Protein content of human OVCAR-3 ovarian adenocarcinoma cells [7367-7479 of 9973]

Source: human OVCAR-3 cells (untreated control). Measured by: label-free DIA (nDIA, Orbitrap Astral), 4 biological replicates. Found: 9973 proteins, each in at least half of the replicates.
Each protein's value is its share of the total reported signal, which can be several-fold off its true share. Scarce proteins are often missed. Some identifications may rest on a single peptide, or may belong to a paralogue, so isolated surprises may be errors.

Fatty acyl-CoA reductase 2 (FAR2): 6.7 ppm; Angiomotin (AMOT): 6.7 ppm; Sterol regulatory element-binding protein 1 (SREBF1): 6.7 ppm; Nuclear factor 1 X-type (NFIX): 6.7 ppm; Metal-response element-binding transcription factor 2 (MTF2): 6.7 ppm; Ski-like protein (SKIL): 6.7 ppm; Breast cancer type 1 susceptibility protein (BRCA1): 6.7 ppm; 5'-AMP-activated protein kinase subunit beta-2 (PRKAB2): 6.7 ppm; Sodium/hydrogen exchanger 2 (SLC9A2): 6.7 ppm; Protein-glucosylgalactosylhydroxylysine glucosidase (PGGHG): 6.7 ppm; Vezatin (VEZT): 6.7 ppm; Laminin subunit alpha-1 (LAMA1): 6.7 ppm; E3 ubiquitin-protein ligase MARCHF3 (MARCHF3): 6.7 ppm; Transcription factor Ovo-like 2 (OVOL2): 6.7 ppm; C-Maf-inducing protein (CMIP): 6.7 ppm; Isoaspartyl peptidase/L-asparaginase (ASRGL1): 6.7 ppm; Solute carrier family 35 member F2 (SLC35F2): 6.6 ppm; PHD finger protein 21A (PHF21A): 6.6 ppm; CRACD-like protein (CRACDL): 6.6 ppm; Ferry endosomal RAB5 effector complex subunit 3 (FERRY3): 6.6 ppm.
RELT-like protein 1 (RELL1): 6.6 ppm; Transmembrane protein 186 (TMEM186): 6.6 ppm; NHL repeat-containing protein 3 (NHLRC3): 6.6 ppm; Beta-adducin (ADD2): 6.6 ppm; Zinc finger MIZ domain-containing protein 1 (ZMIZ1): 6.6 ppm; Ras and Rab interactor 3 (RIN3): 6.6 ppm; Melanoregulin (MREG): 6.6 ppm; Mitochondrial import receptor subunit TOM40B (TOMM40L): 6.6 ppm; Kelch repeat and BTB domain-containing protein 2 (KBTBD2): 6.6 ppm; Glucose-induced degradation protein 4 homolog (GID4): 6.6 ppm; DNA oxidative demethylase ALKBH2 (ALKBH2): 6.6 ppm; Golgi apparatus membrane protein TVP23 homolog B (TVP23B): 6.6 ppm; Nuclear receptor subfamily 2 group C member 1 (NR2C1): 6.6 ppm; Mitochondrial ubiquitin ligase activator of NFKB 1 (MUL1): 6.6 ppm; Membralin (TMEM259): 6.6 ppm; Small integral membrane protein 7 (SMIM7): 6.6 ppm; Neuroligin-1 (NLGN1): 6.6 ppm; F-box/LRR-repeat protein 19 (FBXL19): 6.6 ppm; cGMP-specific 3',5'-cyclic phosphodiesterase (PDE5A): 6.6 ppm; Small integral membrane protein 1 (SMIM1): 6.6 ppm.
Mitogen-activated protein kinase kinase kinase 5 (MAP3K5): 6.6 ppm; Myelin basic protein (MBP): 6.6 ppm; Protein BANP (BANP): 6.6 ppm; TNF receptor-associated factor 3 (TRAF3): 6.6 ppm; Ectonucleoside triphosphate diphosphohydrolase 6 (ENTPD6): 6.6 ppm; Centriolar coiled-coil protein of 110 kDa (CCP110): 6.6 ppm; Mothers against decapentaplegic homolog 5 (SMAD5): 6.6 ppm; Protein Shroom2 (SHROOM2): 6.5 ppm; Tsukushi (TSKU): 6.5 ppm; GATOR2 complex protein WDR59 (WDR59): 6.5 ppm; 2-5A-dependent ribonuclease (RNASEL): 6.5 ppm; Protocadherin-7 (PCDH7): 6.5 ppm; Mitochondrial nucleoid-associated protein 1 (MTNAP1): 6.5 ppm; KAT8 regulatory NSL complex subunit 3 (KANSL3): 6.5 ppm; Nephrocystin-3 (NPHP3): 6.5 ppm; Proline-rich protein 15-like protein (PRR15L): 6.5 ppm; Zinc finger and BTB domain-containing protein 2 (ZBTB2): 6.5 ppm; Protein Wnt-5a (WNT5A): 6.5 ppm; Peptidyl-prolyl cis-trans isomerase FKBP7 (FKBP7): 6.5 ppm; Neurocalcin-delta (NCALD): 6.5 ppm.
EF-hand calcium-binding domain-containing protein 14 (EFCAB14): 6.5 ppm; ETS-related transcription factor Elf-1 (ELF1): 6.5 ppm; Ankyrin repeat domain-containing protein 11 (ANKRD11): 6.5 ppm; Acyltransferase PGAP2 (PGAP2): 6.5 ppm; Endosomal/lysosomal proton channel TMEM175 (TMEM175): 6.5 ppm; Protein YAE1 homolog (YAE1): 6.5 ppm; Homologous-pairing protein 2 homolog (PSMC3IP): 6.5 ppm; Casein kinase I isoform alpha-like (CSNK1A1L): 6.5 ppm; Epididymis-specific alpha-mannosidase (MAN2B2): 6.5 ppm; ARL14 effector protein (ARL14EP): 6.5 ppm; Adhesion G-protein coupled receptor F1 (ADGRF1): 6.5 ppm; Receptor expression-enhancing protein 6 (REEP6): 6.5 ppm; Deoxyribonuclease TATDN3 (TATDN3): 6.5 ppm; Cysteine-rich protein 2-binding protein (KAT14): 6.4 ppm; tRNA wybutosine-synthesizing protein 3 homolog (TYW3): 6.4 ppm; Protein C-ets-1 (ETS1): 6.4 ppm; Ubiquitin-conjugating enzyme E2 E3 (UBE2E3): 6.4 ppm; Zinc finger and BTB domain-containing protein 1 (ZBTB1): 6.4 ppm; Desmocollin-3 (DSC3): 6.4 ppm; PR domain zinc finger protein 15 (PRDM15): 6.4 ppm.
Phospholipase D2 (PLD2): 6.4 ppm; Paralemmin-3 (PALM3): 6.4 ppm; Putative ANKRD40 C-terminal-like protein (ANKRD40CL): 6.4 ppm; 2-phosphoxylose phosphatase 1 (PXYLP1): 6.4 ppm; AFG1-like ATPase (AFG1L): 6.4 ppm; Macrophage immunometabolism regulator (MACIR): 6.4 ppm; Transcription termination factor 1, mitochondrial (MTERF1): 6.4 ppm; Vitrin (VIT): 6.4 ppm; Ephrin-B2 (EFNB2): 6.4 ppm; Zinc finger MYM-type protein 6 (ZMYM6): 6.4 ppm; Platelet-activating factor acetylhydrolase (PLA2G7): 6.4 ppm; Protein EURL homolog (EURL): 6.4 ppm; Zinc finger Y-chromosomal protein (ZFY): 6.4 ppm; Histone-lysine N-methyltransferase SETMAR (SETMAR): 6.4 ppm; F-BAR and double SH3 domains protein 2 (FCHSD2): 6.4 ppm; Solute carrier family 12 member 8 (SLC12A8): 6.4 ppm; Serine/threonine-protein phosphatase 2B catalytic subunit gamma isoform (PPP3CC): 6.4 ppm; FGGY carbohydrate kinase domain-containing protein (FGGY): 6.4 ppm; Xylosyl- and glucuronyltransferase LARGE2 (LARGE2): 6.4 ppm; NAD kinase (NADK): 6.4 ppm.
Formin-like protein 3 (FMNL3): 6.4 ppm; Keratin, type II cytoskeletal 2 epidermal (KRT2): 6.4 ppm; Sushi domain-containing protein 6 (SUSD6): 6.4 ppm; Suppressor of tumorigenicity 7 protein (ST7): 6.4 ppm; KxDL motif-containing protein 1 (KXD1): 6.4 ppm; Uncharacterized protein FAM241A (FAM241A): 6.4 ppm; Ral guanine nucleotide dissociation stimulator-like 3 (RGL3): 6.4 ppm; Protein Jade-3 (JADE3): 6.4 ppm; Pleckstrin homology domain-containing family G member 1 (PLEKHG1): 6.4 ppm; Transmembrane protein 181 (TMEM181): 6.4 ppm; Period circadian protein homolog 2 (PER2): 6.3 ppm; E3 ubiquitin-protein ligase E3D (UBE3D): 6.3 ppm; Protein Tob1 (TOB1): 6.3 ppm.